== Protein content of juxtamedullary renal cortex tissue fluid from sham-operated male Wistar-Hannover rats (1 to 292 of 1461) ==

These rats served as sham-operated controls for the two-kidney, one-clip model, in which one renal artery is narrowed with a clip to cause renin-driven hypertension. The deep (juxtamedullary) part of the renal cortex was dissected. Fluid was spun out of the tissue through a mesh basket, and seven abundant plasma proteins, including albumin, IgG and fibrinogen, were removed by immunodepletion before label-free mass spectrometry.

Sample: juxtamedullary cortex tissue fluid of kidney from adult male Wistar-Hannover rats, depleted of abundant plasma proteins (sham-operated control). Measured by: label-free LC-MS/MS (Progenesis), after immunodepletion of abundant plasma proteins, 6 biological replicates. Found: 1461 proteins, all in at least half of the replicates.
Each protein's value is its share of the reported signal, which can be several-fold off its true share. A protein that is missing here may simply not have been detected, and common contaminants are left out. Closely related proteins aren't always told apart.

Hao2 (2-Hydroxyacid oxidase 2): 4.9%; Aldob (Fructose-bisphosphate aldolase (EC 4.1.2.13)): 3%; Rida (2-iminobutanoate/2-iminopropanoate deaminase): 2.5%; Eno1 (Alpha-enolase): 2.3%; Akr1a1 (Aldo-keto reductase family 1 member A1): 2.3%; Gclc (Glutamate--cysteine ligase catalytic subunit): 2.2%; Mdh2 (Malate dehydrogenase, mitochondrial): 1.8%; Mdh1 (Malate dehydrogenase, cytoplasmic): 1.5%; Cryz (Quinone oxidoreductase): 1.3%; Fbp1 (Fructose-1,6-bisphosphatase 1): 1.2%.
Glud1 (Glutamate dehydrogenase 1, mitochondrial): 1.2%; Cat (Catalase): 1.2%; Tpi1 (Triosephosphate isomerase): 1%; Gsta3 (Glutathione S-transferase alpha-3): 1%; Agxt2 (Alanine--glyoxylate aminotransferase 2, mitochondrial): 0.98%; Aco2 (Aconitate hydratase, mitochondrial): 0.95%; Aldh7a1 (Alpha-aminoadipic semialdehyde dehydrogenase): 0.92%; Hspa8 (Heat shock cognate 71 kDa protein): 0.87%; Gatm (Glycine amidinotransferase, mitochondrial): 0.86%; Prdx1 (Peroxiredoxin-1): 0.83%.
Ppia (Peptidyl-prolyl cis-trans isomerase A): 0.81%; Akr7a3 (Aldo-keto reductase family 7 member A3): 0.79%; Gpi (Glucose-6-phosphate isomerase): 0.71%; Pebp1 (Phosphatidylethanolamine-binding protein 1): 0.7%; Acy1a (Aminoacylase-1A): 0.69%; Aldh2 (Aldehyde dehydrogenase, mitochondrial (RCG21519, isoform CRA_a)): 0.66%; Aadat (Kynurenine/alpha-aminoadipate aminotransferase, mitochondrial): 0.66%; Q5U2Q3 (Ester hydrolase C11orf54 homolog): 0.66%; Pdzk1 (Na(+)/H(+) exchange regulatory cofactor NHE-RF3): 0.65%; P02761 (Major urinary protein): 0.64%.
Cpq (Carboxypeptidase Q): 0.6%; Pgam1 (Phosphoglycerate mutase 1): 0.59%; Aldh1a1 (Aldehyde dehydrogenase 1A1): 0.59%; Gstp1 (Glutathione S-transferase P): 0.57%; Aldh6a1 (Methylmalonate-semialdehyde/malonate-semialdehyde dehydrogenase [acylating], mitochondrial): 0.56%; Prdx6 (Peroxiredoxin-6): 0.56%; Acy3 (N-acyl-aromatic-L-amino acid amidohydrolase (carboxylate-forming)): 0.55%; Sptan1 (Spectrin alpha chain, non-erythrocytic 1): 0.55%; Nit2 (Omega-amidase NIT2): 0.55%; Ass1 (Argininosuccinate synthase): 0.53%.
Tst (Thiosulfate sulfurtransferase): 0.52%; Aco1 (Cytoplasmic aconitate hydratase (RCG55067)): 0.51%; Fah (Fumarylacetoacetase): 0.51%; Comt (Catechol O-methyltransferase): 0.5%; Ca2 (Carbonic anhydrase 2): 0.5%; Hadh (Hydroxyacyl-coenzyme A dehydrogenase, mitochondrial): 0.49%; Dbi (Acyl-CoA-binding protein): 0.49%; Aldoa (Fructose-bisphosphate aldolase A): 0.49%; Selenbp1 (Methanethiol oxidase): 0.48%; Acsm2 (Acyl-coenzyme A synthetase ACSM2, mitochondrial): 0.48%.
Hspe1 (10 kDa heat shock protein, mitochondrial): 0.46%; Cycs (Cytochrome c, somatic): 0.46%; Atp5f1b (ATP synthase F(1) complex catalytic subunit beta, mitochondrial): 0.45%; Khk (Ketohexokinase): 0.45%; Prdx5 (Peroxiredoxin-5, mitochondrial): 0.45%; Sptbn1 (Protein Sptbn1): 0.43%; Tkfc (Triokinase/FMN cyclase): 0.43%; Echs1 (Enoyl-CoA hydratase, mitochondrial): 0.41%; Oat (Ornithine aminotransferase, mitochondrial): 0.4%; Gsta1 (Glutathione S-transferase alpha-1): 0.4%.
Gdi2 (Rab GDP dissociation inhibitor beta): 0.39%; Akr7a2 (Aflatoxin B1 aldehyde reductase member 2): 0.39%; Idh1 (Isocitrate dehydrogenase [NADP] cytoplasmic): 0.38%; Gclm (Glutamate--cysteine ligase regulatory subunit): 0.37%; Pgk1 (Phosphoglycerate kinase 1): 0.37%; Pter (N-acetyltaurine hydrolase): 0.37%; Ddah1 (N(G),N(G)-dimethylarginine dimethylaminohydrolase 1): 0.36%; Hsp90ab1 (Heat shock protein HSP 90-beta): 0.36%; Aldh9a1 (4-trimethylaminobutyraldehyde dehydrogenase): 0.36%; Got1 (Aspartate aminotransferase, cytoplasmic): 0.36%.
Dld (Dihydrolipoyl dehydrogenase, mitochondrial): 0.35%; Rgn (Regucalcin): 0.35%; Cryl1 (Lambda-crystallin homolog): 0.35%; Hspa9 (Stress-70 protein, mitochondrial): 0.35%; Ywhaz (14-3-3 protein zeta/delta): 0.35%; Iah1 (Isoamyl acetate-hydrolyzing esterase 1 homolog): 0.34%; Got2 (Aspartate aminotransferase, mitochondrial): 0.32%; Aldh8a1 (Protein Aldh8a1): 0.32%; Hykk (Protein Agphd1 (Similar to RIKEN cDNA C630028N24 gene (Predicted), isoform CRA_b)): 0.31%; Gpx1 (Glutathione peroxidase 1): 0.31%.
Nit1 (Deaminated glutathione amidase): 0.3%; Cltc (Clathrin heavy chain 1): 0.3%; Hgd (Protein Hgd (RCG52860, isoform CRA_b)): 0.3%; Ctsa (Protective protein for beta-galactosidase (Protein Ctsa)): 0.3%; Cndp2 (Cytosolic non-specific dipeptidase): 0.3%; Haao (3-hydroxyanthranilate 3,4-dioxygenase): 0.28%; Pnp (Purine nucleoside phosphorylase): 0.28%; Sod2 (Superoxide dismutase [Mn], mitochondrial): 0.28%; Abhd14b (Putative protein-lysine deacylase ABHD14B): 0.27%; Ces1f (Liver carboxylesterase 1F): 0.27%.
Galm (Galactose mutarotase): 0.27%; Dao (D-amino-acid oxidase): 0.27%; Hpd (4-hydroxyphenylpyruvate dioxygenase): 0.27%; Txn (Thioredoxin): 0.27%; Aldh4a1 (Delta-1-pyrroline-5-carboxylate dehydrogenase, mitochondrial): 0.26%; Pfn1 (Profilin-1): 0.26%; Ywhae (14-3-3 protein epsilon): 0.26%; Ctsb (Cathepsin B): 0.26%; Actn4 (Alpha-actinin-4): 0.24%; Ahcy (Adenosylhomocysteinase): 0.24%.
RGD1564688 (Glyceraldehyde-3-phosphate dehydrogenase (EC 1.2.1.12)): 0.24%; Pck1 (Phosphoenolpyruvate carboxykinase, cytosolic [GTP]): 0.23%; Glyat (Glycine N-acyltransferase): 0.23%; Qdpr (Dihydropteridine reductase): 0.23%; Decr1 (2,4-dienoyl-CoA reductase [(3E)-enoyl-CoA-producing], mitochondrial): 0.23%; Ctsh (Pro-cathepsin H): 0.22%; Eef2 (Elongation factor 2): 0.22%; Cotl1 (Coactosin-like protein): 0.22%; Hsp90aa1 (Heat shock protein HSP 90-alpha): 0.22%; Ethe1 (Ethylmalonic encephalopathy 1 (Ethylmalonic encephalopathy 1 (Predicted)) (Protein Ethe1)): 0.22%.
Acadl (Long-chain specific acyl-CoA dehydrogenase, mitochondrial): 0.22%; Eci1 (Enoyl-CoA delta isomerase 1, mitochondrial): 0.22%; Ak2 (Adenylate kinase 2, mitochondrial): 0.21%; Hibadh (3-hydroxyisobutyrate dehydrogenase, mitochondrial): 0.21%; Gm2a (GM2 ganglioside activator (GM2 ganglioside activator protein) (Protein Gm2a)): 0.21%; Tagln2 (Transgelin-2): 0.2%; Ggct (Protein Ggct (RCG52365, isoform CRA_b)): 0.2%; Ak4 (Adenylate kinase 4, mitochondrial): 0.2%; Gss (Glutathione synthetase): 0.19%; Nme2 (Nucleoside diphosphate kinase B): 0.19%.
Sod1 (Superoxide dismutase [Cu-Zn]): 0.19%; Aldh1l1 (Cytosolic 10-formyltetrahydrofolate dehydrogenase): 0.18%; Grhpr (Grhpr protein (Protein Grhpr) (RCG54768, isoform CRA_a)): 0.18%; Pdia3 (Protein disulfide-isomerase A3): 0.18%; Tkt (Transketolase): 0.18%; Glul (Glutamine synthetase): 0.17%; Eef1a1/Eef1a2 (Elongation factor 1-alpha 1): 0.17%; Oxct1 (Succinyl-CoA:3-ketoacid coenzyme A transferase 1, mitochondrial): 0.17%; Hnrnpa2b1 (Heterogeneous nuclear ribonucleoproteins A2/B1): 0.17%; Idh2 (Isocitrate dehydrogenase [NADP], mitochondrial): 0.16%.
Pepd (Xaa-Pro dipeptidase): 0.16%; Pah (Phenylalanine-4-hydroxylase): 0.16%; Gstt2 (Glutathione S-transferase theta-2): 0.16%; Amacr (Alpha-methylacyl-CoA racemase): 0.16%; Flnb (Filamin, beta (Predicted) (Protein Flnb)): 0.16%; Scpep1 (Retinoid-inducible serine carboxypeptidase): 0.16%; Kyat1 (Kynurenine--oxoglutarate transaminase 1): 0.16%; Arhgdia (Rho GDP-dissociation inhibitor 1): 0.16%; Fh (Fumarate hydratase, mitochondrial): 0.15%; Acss1 (Protein Acss1 (RCG37494)): 0.15%.
Ezr (Ezrin): 0.15%; Cs (Citrate synthase): 0.15%; Prdx3 (Thioredoxin-dependent peroxide reductase, mitochondrial): 0.15%; Ldhb (L-lactate dehydrogenase B chain): 0.15%; Gsta4 (Glutathione S-transferase alpha-4): 0.15%; Vcp (Transitional endoplasmic reticulum ATPase): 0.14%; Psat1 (Phosphoserine aminotransferase (EC 2.6.1.52)): 0.14%; Lap3 (Cytosol aminopeptidase): 0.14%; Uba1 (Ubiquitin-like modifier-activating enzyme 1): 0.14%; Mpst (3-mercaptopyruvate sulfurtransferase): 0.14%.
Ogdh (2-oxoglutarate dehydrogenase complex component E1): 0.14%; Txndc17 (Protein Txndc17 (Thioredoxin domain containing 17) (Thioredoxin-like 5 (Predicted), isoform CRA_b)): 0.14%; Sult1c2a (Sulfotransferase 1C2A): 0.13%; Park7 (Parkinson disease protein 7 homolog): 0.13%; Gcsh (Glycine cleavage system H protein, mitochondrial): 0.13%; Aspa (Aspartoacylase): 0.13%; Vcl (Vinculin): 0.13%; C1qbp (Complement component 1 Q subcomponent-binding protein, mitochondrial): 0.13%; Hoga1 (Protein Hoga1 (Similar to RIKEN cDNA 0610010D20 (Predicted))): 0.13%; Akr1c12l1 (Aldo-keto reductase family 1, member C12-like 1 (Protein Akr1c12l1)): 0.13%.
Clic1 (Chloride intracellular channel protein 1): 0.13%; Vil1 (Protein Vil1 (Vil1 protein) (Villin 1 (Predicted))): 0.13%; Hsd17b4 (Peroxisomal multifunctional enzyme type 2): 0.13%; Fahd1 (Oxaloacetate tautomerase FAHD1, mitochondrial): 0.13%; Esd (S-formylglutathione hydrolase): 0.13%; Pgm1 (Phosphoglucomutase 1 (Phosphoglucomutase-1)): 0.12%; Wdr1 (WD repeat-containing protein 1): 0.12%; Tln1 (Protein Tln1 (RCG55135, isoform CRA_b)): 0.12%; Upb1 (Beta-ureidopropionase): 0.12%; Hpx (Hemopexin): 0.12%.
Eif5a (Eukaryotic translation initiation factor 5A-1): 0.12%; Gpd1 (Glycerol-3-phosphate dehydrogenase [NAD(+)], cytoplasmic): 0.12%; Lrp2 (Low-density lipoprotein receptor-related protein 2): 0.11%; Adk (Adenosine kinase): 0.11%; Blvra (Biliverdin reductase A): 0.11%; Miox (Inositol oxygenase): 0.11%; Ivd (Isovaleryl-CoA dehydrogenase, mitochondrial): 0.11%; Npc2 (Epididymal secretory protein 1 (Niemann-Pick disease, type C2) (Protein Npc2)): 0.11%; Acmsd (2-amino-3-carboxymuconate-6-semialdehyde decarboxylase): 0.11%; C3 (Complement C3 (RCG45082)): 0.11%.
Sord (Sorbitol dehydrogenase): 0.1%; Ctsd (Cathepsin D (Cathepsin D, isoform CRA_c)): 0.1%; Pc (Pyruvate carboxylase, mitochondrial): 0.1%; Calm1 (Calmodulin (CaM)): 0.1%; Gsr (Glutathione reductase): 0.1%; Glb1 (Beta-galactosidase (EC 3.2.1.23)): 0.099%; Hsd17b10 (3-hydroxyacyl-CoA dehydrogenase type-2): 0.098%; Hspa5 (Endoplasmic reticulum chaperone BiP): 0.097%; Sec31a (Protein transport protein Sec31A): 0.096%; Prdx2 (Peroxiredoxin-2): 0.096%.
Ddc (Aromatic-L-amino-acid decarboxylase): 0.096%; Xylb (Xylulose kinase): 0.096%; Txnrd1 (Thioredoxin reductase 1, cytoplasmic): 0.095%; Flna (Filamin alpha (Filamin, alpha (Predicted), isoform CRA_a) (Protein Flna)): 0.094%; Calb1 (Calbindin): 0.093%; Naprt1 (Nicotinate phosphoribosyltransferase (Nicotinate phosphoribosyltransferase domain containing 1, isoform CRA_c)): 0.092%; Tpmt (Thiopurine S-methyltransferase): 0.09%; Acat1 (Acetyl-CoA acetyltransferase, mitochondrial): 0.09%; Atp6v1a (Protein Atp6v1a (RCG52629)): 0.089%; Eci3 (Protein Eci3 (Uncharacterized protein)): 0.089%.
Gdi1 (Rab GDP dissociation inhibitor alpha): 0.089%; P4hb (Protein disulfide-isomerase): 0.088%; Abat (4-aminobutyrate aminotransferase, mitochondrial): 0.087%; Bphl (Biphenyl hydrolase-like (Serine hydrolase) (Protein Bphl)): 0.087%; Nherf1 (Na(+)/H(+) exchange regulatory cofactor NHE-RF1): 0.086%; Suox (Sulfite oxidase, mitochondrial): 0.086%; Ywhaq (14-3-3 protein theta): 0.086%; Agmat (Guanidino acid hydrolase, mitochondrial): 0.085%; Gsto1 (Glutathione S-transferase omega 1 (Glutathione S-transferase omega 1, isoform CRA_b) (Glutathione S-transferase omega-1)): 0.085%; Gstm2 (Glutathione S-transferase Mu 2): 0.084%.
Alad (Delta-aminolevulinic acid dehydratase): 0.083%; Aprt (Adenine phosphoribosyltransferase): 0.083%; Anpep (Aminopeptidase N): 0.083%; Pgd (6-phosphogluconate dehydrogenase, decarboxylating): 0.082%; Msra (Mitochondrial peptide methionine sulfoxide reductase): 0.082%; Xpnpep1 (Xaa-Pro aminopeptidase 1): 0.081%; Hint1 (Adenosine 5'-monophosphoramidase HINT1): 0.08%; Cap1 (Adenylyl cyclase-associated protein 1): 0.08%; B0BNC9 (Quinone oxidoreductase-like protein 2): 0.079%; Fabp3 (Fatty acid-binding protein, heart): 0.079%.
Taldo1 (Transaldolase): 0.079%; Lactb2 (Endoribonuclease LACTB2): 0.079%; Lgmn (Legumain): 0.078%; Ppa2 (Protein Ppa2): 0.078%; Clic4 (Chloride intracellular channel 4, isoform CRA_b (Chloride intracellular channel protein 4)): 0.078%; Ywhag (14-3-3 protein gamma): 0.078%; Cth (Cystathionase (Cystathionine gamma-lyase) (Cystathionine gamma-lyase)): 0.076%; Xdh (RCG61833 (Xanthine dehydrogenase/oxidase)): 0.076%; Rpsa (Small ribosomal subunit protein uS2): 0.074%; Hba1 (Hemoglobin subunit alpha-1/2): 0.073%.
Acadvl (Very long-chain specific acyl-CoA dehydrogenase, mitochondrial): 0.073%; Ank3 (Protein Ank3): 0.072%; Gpx3 (Glutathione peroxidase 3): 0.072%; Tpm3 (Tropomyosin alpha-3 chain): 0.072%; Thnsl2 (Threonine synthase-like 2): 0.071%; Dlst (Dihydrolipoyllysine-residue succinyltransferase component of 2-oxoglutarate dehydrogenase complex, mitochondrial): 0.071%; Cndp1 (Beta-Ala-His dipeptidase): 0.07%; Ckb (Creatine kinase B-type): 0.07%; Akr1b1 (Aldo-keto reductase family 1 member B1): 0.069%; Sucla2 (Protein Sucla2): 0.069%.
Acta1/Acta2/Actg2/… (Actin, alpha skeletal muscle): 0.069%; Glo1 (Lactoylglutathione lyase): 0.069%; Rbp1 (Retinol-binding protein 1): 0.068%; Shmt1 (Serine hydroxymethyltransferase (EC 2.1.2.1)): 0.068%; Ech1 (Delta(3,5)-Delta(2,4)-dienoyl-CoA isomerase, mitochondrial): 0.067%; Gc (Vitamin D-binding protein): 0.067%; Hagh (Hydroxyacyl glutathione hydrolase (Hydroxyacylglutathione hydrolase, mitochondrial)): 0.067%; Atic (Bifunctional purine biosynthesis protein ATIC): 0.066%; Bcat2 (Branched-chain-amino-acid aminotransferase, mitochondrial): 0.066%; Pls1 (Pls1 protein (Protein Pls1)): 0.065%.
Hsp90b1 (Endoplasmin): 0.065%; Gba3 (Glucosidase, beta, acid 3 (Cytosolic) (Predicted) (Protein Gba3)): 0.064%; Dab2 (Disabled homolog 2): 0.064%; Bdh2 (Dehydrogenase/reductase SDR family member 6): 0.063%; LOC100909412 (Protein LOC100909412): 0.062%; Dpp3 (Dipeptidyl peptidase 3): 0.062%; Adh5 (Alcohol dehydrogenase class-3): 0.061%; Tmlhe (Trimethyllysine dioxygenase, mitochondrial): 0.06%; Pcbd1 (Pterin-4-alpha-carbinolamine dehydratase): 0.06%; Tagln (Transgelin): 0.06%.
Mtpn (Myotrophin): 0.06%; Atp6v1b2 (V-type proton ATPase subunit B, brain isoform): 0.059%; Aass (Alpha-aminoadipic semialdehyde synthase, mitochondrial): 0.059%; Eef1g (Elongation factor 1-gamma): 0.058%; Ak3 (Adenylate kinase 3 (Ak3 protein) (GTP:AMP phosphotransferase, mitochondrial)): 0.056%; Ldha (L-lactate dehydrogenase A chain): 0.056%; Acadm (Medium-chain specific acyl-CoA dehydrogenase, mitochondrial): 0.056%; Sardh (RCG45398 (Sarcosine dehydrogenase, mitochondrial)): 0.056%; Acot2 (Acyl-coenzyme A thioesterase 2, mitochondrial): 0.056%; Mif (Macrophage migration inhibitory factor): 0.055%.
Npepps (Protein Npepps): 0.055%; Gsn (Gelsolin): 0.055%; Msn (Moesin): 0.055%; Asrgl1 (Isoaspartyl peptidase/L-asparaginase): 0.055%; Ctsl (Procathepsin L): 0.055%; Acss3 (Protein Acss3 (Putative uncharacterized protein RGD1307051_predicted)): 0.054%; Fahd2a (Oxaloacetate tautomerase Fahd2a, mitochondrial): 0.054%; Dlat (Dihydrolipoyllysine-residue acetyltransferase component of pyruvate dehydrogenase complex, mitochondrial): 0.054%; Anp32a (Acidic leucine-rich nuclear phosphoprotein 32 family member A): 0.053%; Gk (Glycerol kinase): 0.053%.
Cmbl (Carboxymethylenebutenolidase homolog): 0.052%; Asl (Argininosuccinate lyase): 0.052%; Gstt3 (Protein Gstt3 (Similar to Glutathione S-transferase, theta 3 (Predicted))): 0.052%; LOC100360501 (Protein LOC100360501 (Ribonuclease inhibitor) (Ribonuclease/angiogenin inhibitor 1, isoform CRA_a)): 0.052%; Atp5f1a (ATP synthase F(1) complex subunit alpha, mitochondrial): 0.051%; Actr3 (Actin-related protein 3): 0.051%; St13 (Hsc70-interacting protein): 0.051%; Dpp7 (Dipeptidyl peptidase 2): 0.051%; A1m (Alpha-1-macroglobulin): 0.051%; Capzb (F-actin-capping protein subunit beta): 0.05%.
Acss2 (Acyl-CoA synthetase short-chain family member 2 (Predicted) (Protein Acss2)): 0.05%; Ptgr2 (Prostaglandin reductase 2): 0.05%.

The top of the list is made up of proximal tubule metabolic enzymes: the peroxisomal oxidase Hao2, the gluconeogenic enzymes Aldob and Fbp1, Gatm (the first step of creatine synthesis) and Agxt2. Major urinary protein is typical of male rat kidney, because the proximal tubule reabsorbs this liver-made protein from the filtrate. The material is centrifuged tissue fluid rather than whole homogenized tissue, and the immunodepletion lowers the levels of the major plasma proteins.